== Light-dependent photo-proximity labeling around GRID2 in living mouse cerebellum (labeling reagent 2, 50 mA) ==

A nanobody against the glutamate receptor delta-2 subunit (GRID2) was coupled to a photosensitizer and delivered to the mouse cerebellum. After a biotinylated labeling reagent was injected, the region was irradiated at 50 mA or left unirradiated (0 mA). Biotinylated proteins were enriched from the tissue.

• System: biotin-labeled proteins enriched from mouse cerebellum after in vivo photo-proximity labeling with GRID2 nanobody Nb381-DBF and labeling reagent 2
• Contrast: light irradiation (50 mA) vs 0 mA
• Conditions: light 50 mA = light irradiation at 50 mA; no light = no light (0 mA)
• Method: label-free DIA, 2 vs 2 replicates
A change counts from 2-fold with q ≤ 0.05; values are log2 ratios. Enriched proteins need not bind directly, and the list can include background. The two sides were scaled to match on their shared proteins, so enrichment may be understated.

Of 1652 proteins tested, 99 were enriched.

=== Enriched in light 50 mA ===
Gene	Name	Log2 ratio
Grid2	Glutamate receptor ionotropic, delta-2	+4.6
Cacna2d2	Voltage-dependent calcium channel subunit alpha-2/delta-2	+4.1
Nrxn1	Neurexin-1	+4.1
Nrxn2	Neurexin-2	+4.0
Olfm1	Noelin	+3.9
Grm4	Metabotropic glutamate receptor 4	+3.8
Cbln1	Cerebellin-1	+3.5
Thy1	Thy-1 membrane glycoprotein	+2.9
Gria3	Glutamate receptor 3	+2.9
Lingo3	Leucine-rich repeat and immunoglobulin-like domain-containing nogo receptor-interacting protein 3	+2.8
Cbln3	Cerebellin-3	+2.7
Cadm4	Cell adhesion molecule 4	+2.6
Shisa6	Protein shisa-6	+2.5
Syt9	Synaptotagmin-9	+2.5
Ptprd	Receptor-type tyrosine-protein phosphatase delta	+2.4
Arhgef33	Rho guanine nucleotide exchange factor 33	+2.3
Nlgn2	Neuroligin-2	+2.3
Shank1	SH3 and multiple ankyrin repeat domains protein 1	+2.1
Ttyh1	Protein tweety homolog 1	+2.0
Nrxn3	Neurexin-3	+2.0
Grid2ip	Delphilin	+2.0
Syngap1	Ras/Rap GTPase-activating protein SynGAP	+1.9
Dlgap4	Disks large-associated protein 4	+1.8
Gria2	Glutamate receptor 2	+1.8
Gabbr1	Gamma-aminobutyric acid type B receptor subunit 1	+1.8
Adgrb3	Adhesion G protein-coupled receptor B3	+1.7
Gabbr2	Gamma-aminobutyric acid type B receptor subunit 2	+1.7
Dpp6	A-type potassium channel modulatory protein DPP6	+1.7
Fat2	Protocadherin Fat 2	+1.6
Adgrl3	Adhesion G protein-coupled receptor L3	+1.6
Dlg2	Disks large homolog 2	+1.6
Nrcam	Neuronal cell adhesion molecule	+1.6
Lin7c	Protein lin-7 homolog C	+1.5
Nlgn3	Neuroligin-3	+1.5
Cask	Peripheral plasma membrane protein CASK	+1.5
Gria1	Glutamate receptor 1	+1.5
Gstp1	Glutathione S-transferase P 1	+1.4
Grm1	Metabotropic glutamate receptor 1	+1.4
Cox4i1	Cytochrome c oxidase subunit 4 isoform 1, mitochondrial	+1.4
Shank2	SH3 and multiple ankyrin repeat domains protein 2	+1.4
Dld	Dihydrolipoyl dehydrogenase, mitochondrial	+1.4
Bsg	Basigin	+1.4
Pgam1	Phosphoglycerate mutase 1	+1.3
Nme1/Nme2	Nucleoside diphosphate kinase A	+1.3
Nid1	Nidogen-1	+1.3
Ptprs	Receptor-type tyrosine-protein phosphatase S	+1.3
Adarb1	Double-stranded RNA-specific editase 1	+1.3
Trio	Triple functional domain protein	+1.3
Lnpep	Leucyl-cystinyl aminopeptidase	+1.3
Mtx2	Metaxin-2	+1.2
Mdh2	Malate dehydrogenase, mitochondrial	+1.2
Stx1b	Syntaxin-1B	+1.2
Sema7a	Semaphorin-7A	+1.2
Cadm3	Cell adhesion molecule 3	+1.2
Nptx1	Neuronal pentraxin-1	+1.2
Ckb	Creatine kinase B-type	+1.2
Lypla2	Acyl-protein thioesterase 2	+1.2
Hbb-b1	Hemoglobin subunit beta-1	+1.1
Ehd1	EH domain-containing protein 1	+1.1
Psmb5	Proteasome subunit beta type-5	+1.1
Igsf8	Immunoglobulin superfamily member 8	+1.1
Sri	Sorcin	+1.1
Ntm	Neurotrimin	+1.1
Cacnb4	Voltage-dependent L-type calcium channel subunit beta-4	+1.1
U2af1	Splicing factor U2AF 35 kDa subunit	+1.1
Sirpa	Tyrosine-protein phosphatase non-receptor type substrate 1	+1.1
H2ac4/H2ac6/H2ac7/…	Histone H2A type 1-B	+1.1
Atp5mg	ATP synthase F(0) complex subunit g, mitochondrial	+1.1
Dtna	Dystrobrevin alpha	+1.1
Rhob	Rho-related GTP-binding protein RhoB	+1.0
Eps15	Epidermal growth factor receptor substrate 15	+1.0
Aldh2	Aldehyde dehydrogenase, mitochondrial	+1.0
Vapa	Vesicle-associated membrane protein-associated protein A	+1.0
Gabrb3	Gamma-aminobutyric acid receptor subunit beta-3	+1.0
Ckmt1	Creatine kinase U-type, mitochondrial	+1.0
Cyc1	Cytochrome c1, heme protein, mitochondrial	+1.0

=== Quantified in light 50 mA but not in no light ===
Gene name	Protein	Replicates detected
Ca10	Carbonic anhydrase-related protein 10	2/2
Ntrk3	NT-3 growth factor receptor	2/2
Cdh2	Cadherin-2	2/2
Prnp	Major prion protein	2/2
Igsf21	Immunoglobulin superfamily member 21	2/2
Olfm3	Noelin-3	2/2
Thsd7a	Thrombospondin type-1 domain-containing protein 7A	2/2
Sez6l2	Seizure 6-like protein 2	2/2
Elfn2	Protein phosphatase 1 regulatory subunit 29	2/2
Cfl2	Cofilin-2	2/2
Ca4	Carbonic anhydrase 4	2/2
Grm6	Metabotropic glutamate receptor 6	2/2
Rtn4rl1	Reticulon-4 receptor-like 1	2/2
Clec2l	C-type lectin domain family 2 member L	2/2
Grid1	Glutamate receptor ionotropic, delta-1	2/2
Cacna2d1	Voltage-dependent calcium channel subunit alpha-2/delta-1	2/2
Cacna2d3	Voltage-dependent calcium channel subunit alpha-2/delta-3	2/2
Ctsb	Cathepsin B	2/2
Gpc1	Glypican-1	2/2
Hpx	Hemopexin	2/2
Psmc1	26S proteasome regulatory subunit 4	2/2
Tmem132a	Transmembrane protein 132A	2/2
Chadl	Chondroadherin-like protein	2/2

GRID2 is the most enriched protein, and the proteins of its trans-synaptic complex, neurexins and cerebellin-1 and -3, also rise strongly, as does its intracellular scaffold delphilin. Postsynaptic density proteins such as Shank1, SynGAP and Dlgap4 also rise.